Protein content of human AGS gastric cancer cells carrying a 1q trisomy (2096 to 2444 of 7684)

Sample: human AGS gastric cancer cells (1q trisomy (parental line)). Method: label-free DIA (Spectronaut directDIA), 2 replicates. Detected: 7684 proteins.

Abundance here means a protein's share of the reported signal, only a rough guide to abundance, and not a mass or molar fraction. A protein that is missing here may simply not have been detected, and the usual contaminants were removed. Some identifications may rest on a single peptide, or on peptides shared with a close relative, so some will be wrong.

- ATL3 (Atlastin-3) | 79 ppm
- PWP2 (Periodic tryptophan protein 2 homolog) | 79 ppm
- TRIP12 (E3 ubiquitin-protein ligase TRIP12) | 79 ppm
- HDAC2 (Histone deacetylase 2) | 79 ppm
- SF3B5 (Splicing factor 3B subunit 5) | 79 ppm
- SDF4 (45 kDa calcium-binding protein) | 78 ppm
- CUTA (Protein CutA) | 78 ppm
- DFFA (DNA fragmentation factor subunit alpha) | 78 ppm
- GZF1 (GDNF-inducible zinc finger protein 1) | 78 ppm
- LUC7L (Putative RNA-binding protein Luc7-like 1) | 78 ppm
- ABCF3 (ATP-binding cassette sub-family F member 3) | 78 ppm
- GOLM1 (Golgi membrane protein 1) | 78 ppm
- NFATC2 (Nuclear factor of activated T-cells, cytoplasmic 2) | 78 ppm
- UFL1 (E3 UFM1-protein ligase 1) | 78 ppm
- FAF2 (FAS-associated factor 2) | 78 ppm
- DAG1 (Dystroglycan 1) | 78 ppm
- C1GALT1 (Glycoprotein-N-acetylgalactosamine 3-beta-galactosyltransferase 1) | 78 ppm
- PFDN6 (Prefoldin subunit 6) | 78 ppm
- YLPM1 (YLP motif-containing protein 1) | 78 ppm
- SLC25A22 (Mitochondrial glutamate carrier 1) | 78 ppm
- TP53RK (EKC/KEOPS complex subunit TP53RK) | 78 ppm
- AARS2 (Alanine--tRNA ligase, mitochondrial) | 78 ppm
- ABCF2 (ATP-binding cassette sub-family F member 2) | 78 ppm
- DDX56 (Probable ATP-dependent RNA helicase DDX56) | 78 ppm
- FTSJ3 (pre-rRNA 2'-O-ribose RNA methyltransferase FTSJ3) | 78 ppm
- ADAM10 (Disintegrin and metalloproteinase domain-containing protein 10) | 78 ppm
- DHX30 (ATP-dependent RNA helicase DHX30) | 78 ppm
- MISP (Mitotic interactor and substrate of PLK1) | 78 ppm
- NUBP1 (Cytosolic Fe-S cluster assembly factor NUBP1) | 78 ppm
- LYAR (Cell growth-regulating nucleolar protein) | 78 ppm
- NUDCD1 (NudC domain-containing protein 1) | 78 ppm
- HPGD (15-hydroxyprostaglandin dehydrogenase [NAD(+)]) | 78 ppm
- CHP1 (Calcineurin B homologous protein 1) | 77 ppm
- NECTIN2 (Nectin-2) | 77 ppm
- KNTC1 (Kinetochore-associated protein 1) | 77 ppm
- CSTF1 (Cleavage stimulation factor subunit 1) | 77 ppm
- NDUFS5 (NADH dehydrogenase [ubiquinone] iron-sulfur protein 5) | 77 ppm
- SMARCA1 (SWI/SNF-related matrix-associated actin-dependent regulator of chromatin subfamily A member 1) | 77 ppm
- TSNAX (Translin-associated protein X) | 77 ppm
- CARS2 (Probable cysteine--tRNA ligase, mitochondrial) | 77 ppm
- ATL2 (Atlastin-2) | 77 ppm
- GNL1 (Guanine nucleotide-binding protein-like 1) | 77 ppm
- PCYT1B (Choline-phosphate cytidylyltransferase B) | 77 ppm
- H1-10 (Histone H1.10) | 77 ppm
- LARP4B (La-related protein 4B) | 77 ppm
- SPECC1 (Cytospin-B) | 77 ppm
- LSM7 (U6 snRNA-associated Sm-like protein LSm7) | 77 ppm
- ACSL4 (Long-chain-fatty-acid--CoA ligase 4) | 77 ppm
- SH3PXD2B (SH3 and PX domain-containing protein 2B) | 77 ppm
- DDX49 (Probable ATP-dependent RNA helicase DDX49) | 77 ppm
- CRK (Adapter molecule crk) | 77 ppm
- PUM3 (Pumilio homolog 3) | 77 ppm
- EXD2 (Exonuclease 3'-5' domain-containing protein 2) | 77 ppm
- PTGFRN (Prostaglandin F2 receptor negative regulator) | 77 ppm
- NDUFC2 (NADH dehydrogenase [ubiquinone] 1 subunit C2) | 77 ppm
- ADD1 (Alpha-adducin) | 77 ppm
- PPP1R7 (Protein phosphatase 1 regulatory subunit 7) | 77 ppm
- PPM1B (Protein phosphatase 1B) | 76 ppm
- SNX6 (Sorting nexin-6) | 76 ppm
- NEDD4 (E3 ubiquitin-protein ligase NEDD4) | 76 ppm
- ITGA3 (Integrin alpha-3) | 76 ppm
- GATD3 (Glutamine amidotransferase-like class 1 domain-containing protein 3, mitochondrial) | 76 ppm
- MAP4K4 (Mitogen-activated protein kinase kinase kinase kinase 4) | 76 ppm
- HCCS (Holocytochrome c-type synthase) | 76 ppm
- TMEM167A (Protein kish-A) | 76 ppm
- EIF2B5 (Translation initiation factor eIF2B subunit epsilon) | 76 ppm
- P4HTM (Transmembrane prolyl 4-hydroxylase) | 76 ppm
- AP2A2 (AP-2 complex subunit alpha-2) | 76 ppm
- ABHD11 (sn-1-specific diacylglycerol lipase ABHD11) | 76 ppm
- TMED7 (Transmembrane emp24 domain-containing protein 7) | 76 ppm
- CERS2 (Ceramide synthase 2) | 76 ppm
- TXLNG (Gamma-taxilin) | 76 ppm
- PPAT (Amidophosphoribosyltransferase) | 76 ppm
- SAP30BP (SAP30-binding protein) | 76 ppm
- CDK7 (Cyclin-dependent kinase 7) | 76 ppm
- RFC5 (Replication factor C subunit 5) | 75 ppm
- SH3BGRL2 (SH3 domain-binding glutamic acid-rich-like protein 2) | 75 ppm
- DCTN6 (Dynactin subunit 6) | 75 ppm
- RBBP7 (Histone-binding protein RBBP7) | 75 ppm
- RAB5C (Ras-related protein Rab-5C) | 75 ppm
- BRI3BP (BRI3-binding protein) | 75 ppm
- MRPL16 (Large ribosomal subunit protein uL16m) | 75 ppm
- GPX4 (Phospholipid hydroperoxide glutathione peroxidase GPX4) | 75 ppm
- VIM (Vimentin) | 75 ppm
- TIMM9 (Mitochondrial import inner membrane translocase subunit Tim9) | 75 ppm
- RPL37 (Large ribosomal subunit protein eL37) | 75 ppm
- ACP2 (Lysosomal acid phosphatase) | 75 ppm
- SH3KBP1 (SH3 domain-containing kinase-binding protein 1) | 75 ppm
- MUC1 (Mucin-1) | 75 ppm
- PPM1A (Protein phosphatase 1A) | 75 ppm
- EXOSC2 (Exosome complex component RRP4) | 75 ppm
- HPS1 (BLOC-3 complex member HPS1) | 75 ppm
- KIFBP (KIF-binding protein) | 75 ppm
- PPP1CC (Serine/threonine-protein phosphatase PP1-gamma catalytic subunit) | 75 ppm
- GADD45GIP1 (Large ribosomal subunit protein mL64) | 75 ppm
- OSGEP (tRNA N6-adenosine threonylcarbamoyltransferase) | 75 ppm
- CDK9 (Cyclin-dependent kinase 9) | 74 ppm
- SARS2 (Serine--tRNA ligase, mitochondrial) | 74 ppm
- TYMP (Thymidine phosphorylase) | 74 ppm
- GTF2A1 (Transcription initiation factor IIA subunit 1) | 74 ppm
- PDCL3 (Phosducin-like protein 3) | 74 ppm
- ATAD3B (ATPase family AAA domain-containing protein 3B) | 74 ppm
- CCNK (Cyclin-K) | 74 ppm
- NELFCD (Negative elongation factor C/D) | 74 ppm
- EXOSC9 (Exosome complex component RRP45) | 74 ppm
- WDR33 (pre-mRNA 3' end processing protein WDR33) | 74 ppm
- NAA35 (N-alpha-acetyltransferase 35, NatC auxiliary subunit) | 74 ppm
- KRAS (GTPase KRas) | 74 ppm
- CFL2 (Cofilin-2) | 74 ppm
- TBL2 (Transducin beta-like protein 2) | 74 ppm
- UCK2 (Uridine-cytidine kinase 2) | 74 ppm
- RRAS (Ras-related protein R-Ras) | 73 ppm
- CRNKL1 (Crooked neck-like protein 1) | 73 ppm
- UGGT2 (UDP-glucose:glycoprotein glucosyltransferase 2) | 73 ppm
- EGLN1 (Egl nine homolog 1) | 73 ppm
- EXOC2 (Exocyst complex component 2) | 73 ppm
- PPP4R3A (Serine/threonine-protein phosphatase 4 regulatory subunit 3A) | 73 ppm
- MBD3 (Methyl-CpG-binding domain protein 3) | 73 ppm
- EXOC3 (Exocyst complex component 3) | 73 ppm
- TXNDC9 (Thioredoxin domain-containing protein 9) | 73 ppm
- CTSA (Lysosomal protective protein) | 73 ppm
- THEM6 (Protein THEM6) | 73 ppm
- SQLE (Squalene monooxygenase) | 73 ppm
- EPB41 (Protein 4.1) | 73 ppm
- UTP15 (U3 small nucleolar RNA-associated protein 15 homolog) | 73 ppm
- CC2D1A (Coiled-coil and C2 domain-containing protein 1A) | 73 ppm
- EIF2B1 (Translation initiation factor eIF2B subunit alpha) | 73 ppm
- DNAJC10 (DnaJ homolog subfamily C member 10) | 73 ppm
- TNKS1BP1 (182 kDa tankyrase-1-binding protein) | 73 ppm
- EARS2 (Nondiscriminating glutamyl-tRNA synthetase EARS2, mitochondrial) | 73 ppm
- ASCC3 (Activating signal cointegrator 1 complex subunit 3) | 73 ppm
- PON2 (Serum paraoxonase/arylesterase 2) | 73 ppm
- IWS1 (Protein IWS1 homolog) | 73 ppm
- TNPO3 (Transportin-3) | 73 ppm
- RAD21 (Double-strand-break repair protein rad21 homolog) | 72 ppm
- MAP2K2 (Dual specificity mitogen-activated protein kinase kinase 2) | 72 ppm
- WDR3 (WD repeat-containing protein 3) | 72 ppm
- SOWAHC (Ankyrin repeat domain-containing protein SOWAHC) | 72 ppm
- CCDC8 (Coiled-coil domain-containing protein 8) | 72 ppm
- FAH (Fumarylacetoacetase) | 72 ppm
- ADGRL2 (Adhesion G protein-coupled receptor L2) | 72 ppm
- NCAPH (Condensin complex subunit 2) | 72 ppm
- RPA2 (Replication protein A 32 kDa subunit) | 72 ppm
- NIP7 (60S ribosome subunit biogenesis protein NIP7 homolog) | 72 ppm
- APOL2 (Apolipoprotein L2) | 72 ppm
- SRPRA (Signal recognition particle receptor subunit alpha) | 72 ppm
- LIG1 (DNA ligase 1) | 72 ppm
- LAMTOR3 (Ragulator complex protein LAMTOR3) | 72 ppm
- NOL7 (U3 small nucleolar RNA-associated protein NOL7) | 72 ppm
- NUDT16L1 (Tudor-interacting repair regulator protein) | 72 ppm
- TBL3 (Transducin beta-like protein 3) | 72 ppm
- ASCC2 (Activating signal cointegrator 1 complex subunit 2) | 72 ppm
- AKT1S1 (Proline-rich AKT1 substrate 1) | 72 ppm
- CKB (Creatine kinase B-type) | 72 ppm
- NDUFB1 (NADH dehydrogenase [ubiquinone] 1 beta subcomplex subunit 1) | 72 ppm
- DDRGK1 (DDRGK domain-containing protein 1) | 72 ppm
- TANC1 (Protein TANC1) | 72 ppm
- ITGAV (Integrin alpha-V) | 72 ppm
- KDM1A (Lysine-specific histone demethylase 1A) | 72 ppm
- SPTLC1 (Serine palmitoyltransferase 1) | 72 ppm
- ISG20L2 (Interferon-stimulated 20 kDa exonuclease-like 2) | 72 ppm
- ROCK2 (Rho-associated protein kinase 2) | 72 ppm
- SCAF4 (SR-related and CTD-associated factor 4) | 72 ppm
- RPA3 (Replication protein A 14 kDa subunit) | 72 ppm
- TOLLIP (Toll-interacting protein) | 72 ppm
- CCDC124 (Coiled-coil domain-containing protein 124) | 71 ppm
- MRPL9 (Large ribosomal subunit protein bL9m) | 71 ppm
- PTCD3 (Small ribosomal subunit protein mS39) | 71 ppm
- ATF1 (Cyclic AMP-dependent transcription factor ATF-1) | 71 ppm
- CDS2 (Phosphatidate cytidylyltransferase 2) | 71 ppm
- GBF1 (Golgi-specific brefeldin A-resistance guanine nucleotide exchange factor 1) | 71 ppm
- AHCYL1 (S-adenosylhomocysteine hydrolase-like protein 1) | 71 ppm
- C8orf33 (UPF0488 protein C8orf33) | 71 ppm
- MBNL1 (Muscleblind-like protein 1) | 71 ppm
- S100A4 (Protein S100-A4) | 71 ppm
- GOLGA2 (Golgin subfamily A member 2) | 71 ppm
- NAA30 (N-alpha-acetyltransferase 30) | 71 ppm
- NUBP2 (Cytosolic Fe-S cluster assembly factor NUBP2) | 71 ppm
- CBX5 (Chromobox protein homolog 5) | 71 ppm
- CUL2 (Cullin-2) | 71 ppm
- GTF3C2 (General transcription factor 3C polypeptide 2) | 70 ppm
- GOPC (Golgi-associated PDZ and coiled-coil motif-containing protein) | 70 ppm
- SLC12A4 (Solute carrier family 12 member 4) | 70 ppm
- NDUFB4 (NADH dehydrogenase [ubiquinone] 1 beta subcomplex subunit 4) | 70 ppm
- ATOX1 (Copper transport protein ATOX1) | 70 ppm
- CHTOP (Chromatin target of PRMT1 protein) | 70 ppm
- FNBP1L (Formin-binding protein 1-like) | 70 ppm
- RRP9 (U3 small nucleolar RNA-interacting protein 2) | 70 ppm
- PPWD1 (Peptidylprolyl isomerase domain and WD repeat-containing protein 1) | 70 ppm
- SNAP29 (Synaptosomal-associated protein 29) | 70 ppm
- GPRC5A (Retinoic acid-induced protein 3) | 70 ppm
- SAP18 (Histone deacetylase complex subunit SAP18) | 70 ppm
- PPP2R5E (Serine/threonine-protein phosphatase 2A 56 kDa regulatory subunit epsilon isoform) | 70 ppm
- FIP1L1 (Pre-mRNA 3'-end-processing factor FIP1) | 70 ppm
- USP11 (Ubiquitin carboxyl-terminal hydrolase 11) | 70 ppm
- VTI1B (Vesicle transport through interaction with t-SNAREs homolog 1B) | 70 ppm
- FXR1 (RNA-binding protein FXR1) | 70 ppm
- LNPEP (Leucyl-cystinyl aminopeptidase) | 70 ppm
- TOMM5 (Mitochondrial import receptor subunit TOM5 homolog) | 70 ppm
- C3orf38 (Uncharacterized protein C3orf38) | 70 ppm
- EMC7 (Endoplasmic reticulum membrane protein complex subunit 7) | 70 ppm
- MRPS28 (Small ribosomal subunit protein bS1m) | 69 ppm
- KDM3B (Lysine-specific demethylase 3B) | 69 ppm
- SKIC3 (Superkiller complex protein 3) | 69 ppm
- PPP6C (Serine/threonine-protein phosphatase 6 catalytic subunit) | 69 ppm
- APOBEC3B (DNA dC->dU-editing enzyme APOBEC-3B) | 69 ppm
- CYP4F2 (Cytochrome P450 4F2) | 69 ppm
- GLB1 (Beta-galactosidase) | 69 ppm
- PELO (Protein pelota homolog) | 69 ppm
- TUBAL3 (Tubulin alpha chain-like 3) | 69 ppm
- YAP1 (Transcriptional coactivator YAP1) | 69 ppm
- HAT1 (Histone acetyltransferase type B catalytic subunit) | 69 ppm
- RAPGEF6 (Rap guanine nucleotide exchange factor 6) | 69 ppm
- FDFT1 (Squalene synthase) | 69 ppm
- CPT1A (Carnitine O-palmitoyltransferase 1, liver isoform) | 69 ppm
- CHMP2B (Charged multivesicular body protein 2b) | 69 ppm
- OSM (Oncostatin-M) | 69 ppm
- VPS18 (Vacuolar protein sorting-associated protein 18 homolog) | 69 ppm
- GUK1 (Guanylate kinase) | 69 ppm
- CPSF2 (Cleavage and polyadenylation specificity factor subunit 2) | 69 ppm
- CST1 (Cystatin-SN) | 69 ppm
- UBE2Q1 (Ubiquitin-conjugating enzyme E2 Q1) | 69 ppm
- NFATC2IP (NFATC2-interacting protein) | 69 ppm
- PBXIP1 (Pre-B-cell leukemia transcription factor-interacting protein 1) | 68 ppm
- P3H1 (Prolyl 3-hydroxylase 1) | 68 ppm
- ENC1 (Ectoderm-neural cortex protein 1) | 68 ppm
- RBX1 (E3 ubiquitin-protein ligase RBX1) | 68 ppm
- FKBP8 (Peptidyl-prolyl cis-trans isomerase FKBP8) | 68 ppm
- MRPL20 (Large ribosomal subunit protein bL20m) | 68 ppm
- MDN1 (Midasin) | 68 ppm
- NUP62 (Nuclear pore glycoprotein p62) | 68 ppm
- VPS11 (Vacuolar protein sorting-associated protein 11 homolog) | 68 ppm
- PDS5A (Sister chromatid cohesion protein PDS5 homolog A) | 68 ppm
- ETFB (Electron transfer flavoprotein subunit beta) | 68 ppm
- SFXN3 (Sideroflexin-3) | 68 ppm
- DCTD (Deoxycytidylate deaminase) | 68 ppm
- MRPL18 (Large ribosomal subunit protein uL18m) | 68 ppm
- NRBP1 (Nuclear receptor-binding protein) | 68 ppm
- PCLAF (PCNA-associated factor) | 68 ppm
- GSK3B (Glycogen synthase kinase-3 beta) | 68 ppm
- NIFK (MKI67 FHA domain-interacting nucleolar phosphoprotein) | 68 ppm
- HIBADH (3-hydroxyisobutyrate dehydrogenase, mitochondrial) | 68 ppm
- ZRANB2 (Zinc finger Ran-binding domain-containing protein 2) | 68 ppm
- TUT7 (Terminal uridylyltransferase 7) | 68 ppm
- POLE (DNA polymerase epsilon catalytic subunit A) | 68 ppm
- HPCAL1 (Hippocalcin-like protein 1) | 68 ppm
- TNC (Tenascin) | 68 ppm
- DCAF7 (DDB1- and CUL4-associated factor 7) | 67 ppm
- DHX36 (ATP-dependent DNA/RNA helicase DHX36) | 67 ppm
- IMPA1 (Inositol monophosphatase 1) | 67 ppm
- ACADSB (Short/branched chain specific acyl-CoA dehydrogenase, mitochondrial) | 67 ppm
- DRG2 (Developmentally-regulated GTP-binding protein 2) | 67 ppm
- SEPTIN8 (Septin-8) | 67 ppm
- CUL1 (Cullin-1) | 67 ppm
- CCDC9B (Coiled-coil domain-containing protein 9B) | 67 ppm
- GDPGP1 (GDP-D-glucose phosphorylase 1) | 67 ppm
- SLK (STE20-like serine/threonine-protein kinase) | 67 ppm
- UBE2S (Ubiquitin-conjugating enzyme E2 S) | 67 ppm
- UBL4A (Ubiquitin-like protein 4A) | 67 ppm
- USP24 (Ubiquitin carboxyl-terminal hydrolase 24) | 67 ppm
- FAM83H (Protein FAM83H) | 67 ppm
- CRIP2 (Cysteine-rich protein 2) | 67 ppm
- ZNF292 (Zinc finger protein 292) | 67 ppm
- HBS1L (HBS1-like protein) | 67 ppm
- LYZ (Lysozyme C) | 67 ppm
- NUDCD2 (NudC domain-containing protein 2) | 67 ppm
- PRORP (Mitochondrial ribonuclease P catalytic subunit) | 67 ppm
- SPCS1 (Signal peptidase complex subunit 1) | 67 ppm
- TIAL1 (Nucleolysin TIAR) | 67 ppm
- ENTPD4 (Ectonucleoside triphosphate diphosphohydrolase 4) | 67 ppm
- OSBPL8 (Oxysterol-binding protein-related protein 8) | 67 ppm
- WDHD1 (WD repeat and HMG-box DNA-binding protein 1) | 67 ppm
- GSTM2 (Glutathione S-transferase Mu 2) | 67 ppm
- INPPL1 (Phosphatidylinositol 3,4,5-trisphosphate 5-phosphatase 2) | 66 ppm
- IMP4 (U3 small nucleolar ribonucleoprotein protein IMP4) | 66 ppm
- ANKRD17 (Ankyrin repeat domain-containing protein 17) | 66 ppm
- CPVL (Probable serine carboxypeptidase CPVL) | 66 ppm
- MGST1 (Microsomal glutathione S-transferase 1) | 66 ppm
- RABGGTB (Geranylgeranyl transferase type-2 subunit beta) | 66 ppm
- MRPS7 (Small ribosomal subunit protein uS7m) | 66 ppm
- AASDHPPT (L-aminoadipate-semialdehyde dehydrogenase-phosphopantetheinyl transferase) | 66 ppm
- NUP37 (Nucleoporin Nup37) | 66 ppm
- GNG10 (Guanine nucleotide-binding protein G(I)/G(S)/G(O) subunit gamma-10) | 66 ppm
- HTATSF1 (17S U2 SnRNP complex component HTATSF1) | 66 ppm
- ATP6AP1 (V-type proton ATPase subunit S1) | 66 ppm
- PPP4R1 (Serine/threonine-protein phosphatase 4 regulatory subunit 1) | 66 ppm
- SORT1 (Sortilin) | 66 ppm
- HGS (Hepatocyte growth factor-regulated tyrosine kinase substrate) | 66 ppm
- TRIM16 (Tripartite motif-containing protein 16) | 66 ppm
- CLINT1 (Clathrin interactor 1) | 66 ppm
- AKR1C2 (Aldo-keto reductase family 1 member C2) | 66 ppm
- GLG1 (Golgi apparatus protein 1) | 66 ppm
- ITPK1 (Inositol-tetrakisphosphate 1-kinase) | 66 ppm
- SMARCE1 (SWI/SNF-related matrix-associated actin-dependent regulator of chromatin subfamily E member 1) | 65 ppm
- RNMT (mRNA cap guanine-N(7) methyltransferase) | 65 ppm
- EMC2 (ER membrane protein complex subunit 2) | 65 ppm
- BUD31 (Protein BUD31 homolog) | 65 ppm
- WASF2 (Actin-binding protein WASF2) | 65 ppm
- GHITM (Growth hormone-inducible transmembrane protein) | 65 ppm
- MGAT2 (Alpha-1,6-mannosyl-glycoprotein 2-beta-N-acetylglucosaminyltransferase) | 65 ppm
- RAB13 (Ras-related protein Rab-13) | 65 ppm
- RAB25 (Ras-related protein Rab-25) | 65 ppm
- MRPL2 (Large ribosomal subunit protein uL2m) | 65 ppm
- FAHD1 (Oxaloacetate tautomerase FAHD1, mitochondrial) | 65 ppm
- RPS6KB1 (Ribosomal protein S6 kinase beta-1) | 65 ppm
- RFC3 (Replication factor C subunit 3) | 65 ppm
- NDUFB6 (NADH dehydrogenase [ubiquinone] 1 beta subcomplex subunit 6) | 65 ppm
- CCDC97 (Coiled-coil domain-containing protein 97) | 65 ppm
- EXOC7 (Exocyst complex component 7) | 65 ppm
- WASL (Actin nucleation-promoting factor WASL) | 65 ppm
- TM7SF2 (Delta(14)-sterol reductase TM7SF2) | 65 ppm
- DENR (Density-regulated protein) | 65 ppm
- TBL1XR1 (F-box-like/WD repeat-containing protein TBL1XR1) | 65 ppm
- GAMT (Guanidinoacetate N-methyltransferase) | 65 ppm
- RAB35 (Ras-related protein Rab-35) | 64 ppm
- NCLN (BOS complex subunit NCLN) | 64 ppm
- TPD52 (Tumor protein D52) | 64 ppm
- UBE2H (Ubiquitin-conjugating enzyme E2 H) | 64 ppm
- OXA1L (Mitochondrial inner membrane protein OXA1L) | 64 ppm
- GYS1 (Glycogen [starch] synthase, muscle) | 64 ppm
- THOC6 (THO complex subunit 6) | 64 ppm
- HS2ST1 (Heparan sulfate 2-O-sulfotransferase 1) | 64 ppm
- NUFIP2 (FMR1-interacting protein NUFIP2) | 64 ppm
- MRPL15 (Large ribosomal subunit protein uL15m) | 64 ppm
- SNX8 (Sorting nexin-8) | 64 ppm
- CYB5R1 (NADH-cytochrome b5 reductase 1) | 64 ppm
- TENM3 (Teneurin-3) | 64 ppm
- PRPF38A (Pre-mRNA-splicing factor 38A) | 64 ppm
- CDC16 (Cell division cycle protein 16 homolog) | 64 ppm
- CTR9 (RNA polymerase-associated protein CTR9 homolog) | 64 ppm
- NUP107 (Nuclear pore complex protein Nup107) | 64 ppm
- C4BPA (C4b-binding protein alpha chain) | 64 ppm
- CARM1 (Histone-arginine methyltransferase CARM1) | 64 ppm
- TXLNA (Alpha-taxilin) | 64 ppm
- NACC1 (Nucleus accumbens-associated protein 1) | 64 ppm
- FAF1 (FAS-associated factor 1) | 64 ppm
- NCAPG (Condensin complex subunit 3) | 64 ppm
- M6PR (Cation-dependent mannose-6-phosphate receptor) | 64 ppm
- DDX41 (Probable ATP-dependent RNA helicase DDX41) | 64 ppm
- REEP5 (Receptor expression-enhancing protein 5) | 64 ppm
- CHAMP1 (Chromosome alignment-maintaining phosphoprotein 1) | 64 ppm
- PTPN1 (Tyrosine-protein phosphatase non-receptor type 1) | 64 ppm
- DNPH1 (5-hydroxymethyl-dUMP N-hydrolase) | 64 ppm
- SRGAP2 (SLIT-ROBO Rho GTPase-activating protein 2) | 64 ppm
- MVD (Diphosphomevalonate decarboxylase) | 64 ppm
- MRPS6 (Small ribosomal subunit protein bS6m) | 64 ppm
- AKR7A2 (Aflatoxin B1 aldehyde reductase member 2) | 64 ppm
- PPIL1 (Peptidyl-prolyl cis-trans isomerase-like 1) | 63 ppm
- TRAPPC4 (Trafficking protein particle complex subunit 4) | 63 ppm